**Effect of MEK inhibition on proteins secreted by TCR-restimulated mouse P14 cytotoxic T cells**

Cytotoxic T lymphocytes from P14 TCR-transgenic mice were restimulated with their cognate LCMV peptide gp33–41 for 4 hours in serum-free medium with IL-2. The cells received either vehicle or PD184252, an inhibitor of MEK1/2 that blocks activation of the ERK1/2 MAP kinases downstream of the T cell receptor. Proteins released into the medium were then compared.

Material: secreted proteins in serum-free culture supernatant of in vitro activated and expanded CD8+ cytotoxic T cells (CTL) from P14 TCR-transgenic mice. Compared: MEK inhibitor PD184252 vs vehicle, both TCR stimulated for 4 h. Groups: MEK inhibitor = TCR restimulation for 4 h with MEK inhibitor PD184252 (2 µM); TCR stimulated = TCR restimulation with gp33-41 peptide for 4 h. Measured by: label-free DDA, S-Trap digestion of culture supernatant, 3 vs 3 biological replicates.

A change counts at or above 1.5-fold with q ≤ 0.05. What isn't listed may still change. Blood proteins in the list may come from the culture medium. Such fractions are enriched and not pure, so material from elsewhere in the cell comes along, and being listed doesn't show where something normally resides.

Of 1335 proteins compared, none was higher and 5 lower in “MEK inhibitor” than in “TCR stimulated”.

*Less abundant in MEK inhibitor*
Il3 [P01586]: 31-fold, q=0.03; Il2 [P04351]: 24-fold, q=0.03; Tnf [P06804]: 20-fold, q=0.04; Csf2 [P01587]: 19-fold, q=0.004; Ccl4 [P14097]: 13-fold, q=0.04.

Every protein reduced by MEK inhibition is a TCR-induced cytokine or chemokine: IL-3, IL-2, TNF, GM-CSF and CCL4. This is in keeping with ERK signalling driving the rapid effector cytokine response of restimulated T cells.